## Saccharomyces cerevisiae Autophagy-related protein 3 (ATG3)

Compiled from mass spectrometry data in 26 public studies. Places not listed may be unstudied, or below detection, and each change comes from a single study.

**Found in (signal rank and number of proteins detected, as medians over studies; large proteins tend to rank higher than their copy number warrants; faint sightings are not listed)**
- colonies  rank 1500 of 2500 (1 study)
- cultured cells  rank 2000 of 3700 (14 studies, middle half 1600 to 2200)

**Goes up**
- tunicamycin (4 h) vs untreated, in rpn4 deletion cells [wild-type Saccharomyces cerevisiae cells grown in SCD medium]: 2.7-fold (n=4)
- nitrogen limitation (C/N 50) vs carbon limitation [Saccharomyces cerevisiae chemostat cultures at dilution rate 0.2 per hour]: 1.6-fold (n=2)
- ups1Δ vs wild type [Saccharomyces cerevisiae cells grown in synthetic complete glucose medium]: 2.1-fold (n=4)
- 10 h vs 0 h in sporulation medium [diploid SK1 budding yeast cells]: 1.6-fold (n=3)
- spe1 deletion vs wild type, both under 6 h nitrogen starvation [Saccharomyces cerevisiae BY4741 yeast cells]: 2.8-fold (n=4)
- 2 h glycerol at 37°C vs glucose, wild type [Saccharomyces cerevisiae BY4741 cells]: 1.6-fold (n=4)
- atg13 deletion vs wild type, both under nitrogen starvation [Saccharomyces cerevisiae W303-derived yeast cells]: 1.6-fold (n=3)
- 2 ug/ml tunicamycin (3 h) vs untreated [whole-cell homogenate of Saccharomyces cerevisiae (strain SSY122) cells grown in SCD medium]: quantified only in tunicamycin (n=3)

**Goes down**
- 2 h recovery vs YPE growth, wild type [Saccharomyces cerevisiae cells]: 1.9-fold (n=3)
- ndt80 deletion vs wild type, both at 10 h in sporulation medium [diploid SK1 budding yeast cells]: 1.8-fold (n=3)

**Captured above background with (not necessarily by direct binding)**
- HA-PUB1 WT pull-down vs background control pull-down [anti-HA pull-downs from Saccharomyces cerevisiae cell lysates]: 3.4-fold (n=5)
- eGFP-Atg8 pull-down vs untagged control [anti-GFP pull-downs from rapamycin-treated Saccharomyces cerevisiae cells]: 320-fold (n=4)

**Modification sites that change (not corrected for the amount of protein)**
- S111 phosphorylation (P40344): rapamycin for 1 h vs untreated, in npr1 deletion cells [Saccharomyces cerevisiae cells grown in synthetic dextrose complete medium]: 2-fold higher (n=3)
- S111 phosphorylation (P40344): nitrogen starvation vs exponential growth, wild type [Saccharomyces cerevisiae wild-type cells grown in synthetic dextrose complete medium]: 3-fold higher (n=6)